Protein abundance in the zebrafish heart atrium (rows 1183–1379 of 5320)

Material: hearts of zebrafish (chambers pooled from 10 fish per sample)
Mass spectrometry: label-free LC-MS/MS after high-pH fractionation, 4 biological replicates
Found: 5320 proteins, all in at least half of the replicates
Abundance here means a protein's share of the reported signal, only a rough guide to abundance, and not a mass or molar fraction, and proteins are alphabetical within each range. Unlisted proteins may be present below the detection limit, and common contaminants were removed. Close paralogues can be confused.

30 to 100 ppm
gene,accession,description
aadat,ENSDARP00000010437,aminoadipate aminotransferase
abhd10b,ENSDARP00000101853,abhydrolase domain containing 10b
acaa1,ENSDARP00000017622,acetyl-Coenzyme A acyltransferase 1
adck4,ENSDARP00000115887,aarF domain containing kinase 4
adprh,ENSDARP00000108490,ADP-ribosylarginine hydrolase
agr2,Q5RZ65,Anterior gradient protein 2 homolog
alyref,ENSDARP00000103201,Aly/REF export factor
anp32b,ENSDARP00000093277,"acidic (leucine-rich) nuclear phosphoprotein 32 family, member B"
apex1,ENSDARP00000067373,APEX nuclease (multifunctional DNA repair enzyme) 1
apobec2a,ENSDARP00000124325,"apolipoprotein B mRNA editing enzyme, catalytic polypeptide-like 2a"
arfgap2,ENSDARP00000088098,ADP-ribosylation factor GTPase activating protein 2
arl6ip5b,ENSDARP00000015357,ADP-ribosylation factor-like 6 interacting protein 5b
atad3,ENSDARP00000108972,"ATPase family, AAA domain containing 3B"
atp23,A4IGF3,Mitochondrial inner membrane protease ATP23 homolog
atp6v1ba,ENSDARP00000008834,"ATPase, H+ transporting, lysosomal, V1 subunit B, member a"
atp6v1g1,ENSDARP00000033069,"ATPase, H+ transporting, V1 subunit G isoform 1"
basp1,Q1RM09,Brain acid soluble protein 1 homolog
blvra,ENSDARP00000078125,biliverdin reductase A
BOLA3,ENSDARP00000056857,bolA family member 3
c6,ENSDARP00000121497,complement component 6
c7a,ENSDARP00000118698,complement component 7a
c8b,ENSDARP00000057735,"complement component 8, beta polypeptide"
cald1a,ENSDARP00000093822,caldesmon 1 like
camk2g1,ENSDARP00000096291,calcium/calmodulin-dependent protein kinase (CaM kinase) II gamma 1
cand2,ENSDARP00000010317,cullin-associated and neddylation-dissociated 2 (putative)
cbr1l,ENSDARP00000024104,carbonyl reductase 1-like
ccdc141,ENSDARP00000112984,coiled-coil domain containing 141
CDC37,ENSDARP00000058691,Uncharacterized protein
cdc42,ENSDARP00000129339,cell division cycle 42
cdc42bpb,ENSDARP00000049436,CDC42 binding protein kinase beta (DMPK-like)
cfhl4,ENSDARP00000096411,complement factor H like 4
CFI,ENSDARP00000053576,
clic1,ENSDARP00000076249,chloride intracellular channel 1
cluha,ENSDARP00000047470,clustered mitochondria (cluA/CLU1) homolog a
col1a2,ENSDARP00000118091,"collagen, type I, alpha 2"
comtd1,ENSDARP00000115880,catechol-O-methyltransferase domain containing 1
cops4,Q6P0H6,COP9 signalosome complex subunit 4
crk,ENSDARP00000072488,v-crk sarcoma virus CT10 oncogene homolog (avian)
ctbp1,ENSDARP00000107990,C-terminal binding protein 1
ctsd,ENSDARP00000074872,cathepsin D
cyp46a1.4,ENSDARP00000057698,"cytochrome P450, family 46, subfamily A, polypeptide 2"
DDAH1,ENSDARP00000092179,dimethylarginine dimethylaminohydrolase 1
ddx19,ENSDARP00000003250,"DEAD/H (Asp-Glu-Ala-Asp/His) box polypeptide 19 (DBP5 homolog, yeast)"
ddx5,ENSDARP00000055491,DEAD (Asp-Glu-Ala-Asp) box polypeptide 5
dfna5b,ENSDARP00000112180,"deafness, autosomal dominant 5"
dhrs13a.3,ENSDARP00000060303,"dehydrogenase/reductase (SDR family) member 13a, duplicate 3"
dnpep,ENSDARP00000110484,aspartyl aminopeptidase
dspb,A0A8M9PQ61,Desmoplakin-B
eea1,ENSDARP00000085782,early endosome antigen 1
eef1a1a,ENSDARP00000104468,eukaryotic translation elongation factor 1 alpha 1a
eef1db,ENSDARP00000029821,"elongation factor-1, delta, b"
eif1b,ENSDARP00000114512,eukaryotic translation initiation factor 1B
eif3ba,ENSDARP00000077564,"eukaryotic translation initiation factor 3, subunit Ba"
eif3f,ENSDARP00000127037,"eukaryotic translation initiation factor 3, subunit F"
eif3g,Q6DRC4,Eukaryotic translation initiation factor 3 subunit G
eif3hb,Q5PR67,Eukaryotic translation initiation factor 3 subunit H-B
eif4bb,ENSDARP00000105821,eukaryotic translation initiation factor 4Bb
ENSDARG00000077766,ENSDARP00000025865,Uncharacterized protein
ENSDARG00000089776,ENSDARP00000105344,"actinin, alpha 4"
ENSDARP00000090396,ENSDARP00000090396,septin 10
entpd1,ENSDARP00000105119,ectonucleoside triphosphate diphosphohydrolase 1
epn1,ENSDARP00000105117,epsin 1
erlin1,Q58EG2,Erlin-1
exoc8,ENSDARP00000111214,exocyst complex component 8
fabp10a,Q9I8L5,"Fatty acid-binding protein 10-A, liver basic"
farsa,ENSDARP00000034945,"phenylalanyl-tRNA synthetase, alpha subunit"
fdx1,ENSDARP00000113657,ferredoxin 1
fhit,ENSDARP00000098769,fragile histidine triad gene
fhod3a,ENSDARP00000087713,formin homology 2 domain containing 3
fscn1a,ENSDARP00000077647,"fascin homolog 1, actin-bundling protein a (Strongylocentrotus purpuratus)"
g6pd,ENSDARP00000115363,glucose-6-phosphate dehydrogenase
ganab,ENSDARP00000098331,"glucosidase, alpha"
gbp1,ENSDARP00000056459,guanylate binding protein 1
gcn1,ENSDARP00000075715,GCN1 general control of amino-acid synthesis 1-like 1 (yeast)
glod4,ENSDARP00000062334,glyoxalase domain containing 4
gmps,ENSDARP00000097707,guanine monphosphate synthetase
gna11b,ENSDARP00000044410,"guanine nucleotide binding protein (G protein), alpha 11b (Gq class)"
gnai2a,ENSDARP00000106050,"guanine nucleotide binding protein (G protein), alpha inhibiting activity polypeptide 2a"
gpx4a,ENSDARP00000123037,glutathione peroxidase 4a
gsto2,ENSDARP00000041256,glutathione S-transferase omega 2
h2afy2,ENSDARP00000105230,"H2A histone family, member Y2"
hacl1,ENSDARP00000005715,2-hydroxyacyl-CoA lyase 1
hdac8,ENSDARP00000077625,histone deacetylase 8
hmgb1b,ENSDARP00000129778,high-mobility group box 1b
hmgb3b,ENSDARP00000007566,high-mobility group box 3b
hprt1,ENSDARP00000111738,hypoxanthine phosphoribosyltransferase 1
hsd17b8,ENSDARP00000001459,hydroxysteroid (17-beta) dehydrogenase 8
hsp90aa1.2,ENSDARP00000026065,"heat shock protein 90, alpha (cytosolic), class A member 1, tandem duplicate 2"
hspa12b,ENSDARP00000108671,heat shock protein 12B
hspb11,ENSDARP00000026207,"heat shock protein, alpha-crystallin-related, b11"
hspb2,ENSDARP00000123948,"heat shock protein, alpha-crystallin-related, b2"
iars,ENSDARP00000009149,isoleucyl-tRNA synthetase
icn2,ENSDARP00000120686,ictacalcin 2
im:7142269,ENSDARP00000111088,translocase of inner mitochondrial membrane 44 homolog (yeast)
iqgap1,ENSDARP00000098704,IQ motif containing GTPase activating protein 1
itgb1a,ENSDARP00000039699,"integrin, beta 1a"
kctd12.2,ENSDARP00000070066,potassium channel tetramerisation domain containing 12.2
ldhd,F1QXM5,"Probable D-lactate dehydrogenase, mitochondrial"
lims1,ENSDARP00000035109,LIM and senescent cell antigen-like domains 1
LOC555957,ENSDARP00000050394,EPH receptor B3
mapk1,ENSDARP00000038550,mitogen-activated protein kinase 1
mbnl3,ENSDARP00000101753,muscleblind-like 3 (Drosophila)
mif,ENSDARP00000096200,macrophage migration inhibitory factor
mllt4a,ENSDARP00000127130,"myeloid/lymphoid or mixed-lineage leukemia (trithorax homolog, Drosophila)"
mlycd,ENSDARP00000090373,malonyl-CoA decarboxylase
msi2b,ENSDARP00000090967,musashi homolog 2b (Drosophila)
mt-atp8,Q9MIY6,ATP synthase F(0) complex subunit 8
mxe,ENSDARP00000091708,myxovirus (influenza virus) resistance E
myg1,ENSDARP00000093069,chromosome 12 open reading frame 10
myo18ab,ENSDARP00000128019,myosin XVIIIAb
napab,ENSDARP00000009285,N-ethylmaleimide sensitive fusion protein attachment protein alpha
naxe,Q6DHK1,NAD(P)H-hydrate epimerase
ndufa11,ENSDARP00000062786,"NADH dehydrogenase (ubiquinone) 1 alpha subcomplex, 11"
nfyc,ENSDARP00000126166,"nuclear transcription factor Y, gamma"
nt5c3a,ENSDARP00000124389,"5-nucleotidase, cytosolic IIIA"
nucb2a,ENSDARP00000052730,nucleobindin 2a
otub1b,ENSDARP00000006133,"OTU domain, ubiquitin aldehyde binding 1b"
oxsr1a,ENSDARP00000047072,oxidative-stress responsive 1a
pafah1b1a,Q7T394,Lissencephaly-1 homolog A
pak2a,ENSDARP00000089188,p21 (CDKN1A)-activated kinase 2a
pcbp2,ENSDARP00000003163,poly(rC) binding protein 2
pcl,ENSDARP00000001575,pyruvate carboxylase a
pdcd5,ENSDARP00000032037,programmed cell death 5
pdk1,ENSDARP00000022009,"pyruvate dehydrogenase kinase, isozyme 1"
pdlim7,ENSDARP00000044908,PDZ and LIM domain 7
PDPR,ENSDARP00000033029,pyruvate dehydrogenase phosphatase regulatory subunit
pfdn5,ENSDARP00000049721,prefoldin 5
phb2b,ENSDARP00000022440,prohibitin 2b
pin1,ENSDARP00000105519,protein (peptidyl-prolyl cis/trans isomerase) NIMA-interacting 1
pmpca,ENSDARP00000094505,peptidase (mitochondrial processing) alpha
pmpcb,ENSDARP00000008048,peptidase (mitochondrial processing) beta
pof1b,ENSDARP00000107104,"premature ovarian failure, 1B"
PPID,ENSDARP00000107677,peptidylprolyl isomerase D
ppl,ENSDARP00000055240,periplakin
ppp2r1bb,ENSDARP00000017693,"protein phosphatase 2 (formerly 2A), regulatory subunit A, beta isoform"
prmt1,ENSDARP00000010384,protein arginine methyltransferase 1
proza,ENSDARP00000115343,"protein Z, vitamin K-dependent plasma glycoprotein a"
psmb2,ENSDARP00000041113,"proteasome (prosome, macropain) subunit, beta type, 2"
psmb3,ENSDARP00000013624,"proteasome (prosome, macropain) subunit, beta type, 3"
psmb4,ENSDARP00000117990,"proteasome (prosome, macropain) subunit, beta type, 4"
psmd4a,ENSDARP00000094838,"proteasome (prosome, macropain) 26S subunit, non-ATPase, 4a"
pxnb,ENSDARP00000080428,paxillin
qars,ENSDARP00000060918,glutaminyl-tRNA synthetase
qsox1,ENSDARP00000057644,quiescin Q6 sulfhydryl oxidase 1
rad23ab,ENSDARP00000076407,RAD23 homolog Ab (S. cerevisiae)
rars,ENSDARP00000107383,arginyl-tRNA synthetase
reps1,ENSDARP00000022975,RALBP1 associated Eps domain containing 1
rnls,ENSDARP00000026663,"renalase, FAD-dependent amine oxidase"
rpl30,ENSDARP00000052081,ribosomal protein L30
rpl38,ENSDARP00000005837,ribosomal protein L38
rps6,ENSDARP00000011148,ribosomal protein S6
rpz,F1QUP1,Protein rapunzel
sccpdhb,ENSDARP00000035945,saccharopine dehydrogenase b
scp2a,ENSDARP00000009052,sterol carrier protein 2a
sdcbp2,ENSDARP00000016087,syndecan binding protein (syntenin) 2
SDR39U1,ENSDARP00000036413,"short chain dehydrogenase/reductase family 39U, member 1"
sept8a,ENSDARP00000102463,septin 8a
serhl,A2BGU9,Serine hydrolase-like protein
serpina10a,ENSDARP00000020541,"serpin peptidase inhibitor, clade A (alpha-1 antiproteinase, antitrypsin), member 10a"
serpina7,ENSDARP00000123715,"serpin peptidase inhibitor, clade A (alpha-1 antiproteinase, antitrypsin), member 7"
serpinb1l1,ENSDARP00000046419,"serpin peptidase inhibitor, clade B (ovalbumin), member 1, like 1"
serpind1,ENSDARP00000112167,"serine (or cysteine) proteinase inhibitor, clade D (heparin cofactor), member 1"
sgcd,ENSDARP00000105530,"sarcoglycan, delta (dystrophin-associated glycoprotein)"
si:ch211-235e9.8,ENSDARP00000107832,protein MGARP-like
si:ch211-288g17.4,ENSDARP00000115754,
si:dkey-222f8.3,ENSDARP00000093036,si:dkey-222f8.3
si:dkey-7f3.14,ENSDARP00000115769,si:dkey-7f3.14
slc27a1a,ENSDARP00000006540,"solute carrier family 27 (fatty acid transporter), member 1a"
slmapb,ENSDARP00000024693,sarcolemma associated protein b
smc1al,ENSDARP00000075459,"structural maintenance of chromosomes 1A, like"
sntb2,ENSDARP00000067932,"syntrophin, beta 2 (dystrophin-associated protein A1, 59kDa, basic component 2)"
snx5,ENSDARP00000018231,sorting nexin 5
sqrdl,ENSDARP00000117779,sulfide quinone reductase-like (yeast)
stoml2,ENSDARP00000064746,stomatin (EPB72)-like 2
stx12,ENSDARP00000041577,syntaxin 12
stxbp3,ENSDARP00000044775,syntaxin binding protein 3
sult2st1,ENSDARP00000109196,"sulfotransferase family 2, cytosolic sulfotransferase 1"
syncripl,ENSDARP00000127882,"synaptotagmin binding, cytoplasmic RNA interacting protein, like"
tbca,ENSDARP00000012019,tubulin cofactor a
tecrb,ENSDARP00000098524,"trans-2,3-enoyl-CoA reductase b"
tes,ENSDARP00000068054,testis derived transcript (3 LIM domains)
timm50,ENSDARP00000048422,translocase of inner mitochondrial membrane 50 homolog (yeast)
timm8a,Q6DEM5,Mitochondrial import inner membrane translocase subunit Tim8 A
tkfc,ENSDARP00000083766,dihydroxyacetone kinase 2 homolog (S. cerevisiae)
tuba8l,ENSDARP00000062670,"tubulin, alpha 8 like"
txndc12,ENSDARP00000056898,thioredoxin domain containing 12 (endoplasmic reticulum)
txnl1,ENSDARP00000114555,thioredoxin-like 1
TXNRD2,ENSDARP00000103469,thioredoxin reductase 2
ubr4,ENSDARP00000026432,ubiquitin protein ligase E3 component n-recognin 4
unm_hu7910,ENSDARP00000097641,aspartate beta-hydroxylase
vamp2,ENSDARP00000073910,vesicle-associated membrane protein 2
vars,ENSDARP00000103413,valyl-tRNA synthetase
xpnpep1,ENSDARP00000022971,"X-prolyl aminopeptidase (aminopeptidase P) 1, soluble"
zgc:123194,ENSDARP00000119055,
zgc:153921,ENSDARP00000116335,
zgc:63840,ENSDARP00000105182,damage specific DNA binding protein 1
zmp:0000001081,ENSDARP00000072017,Uncharacterized protein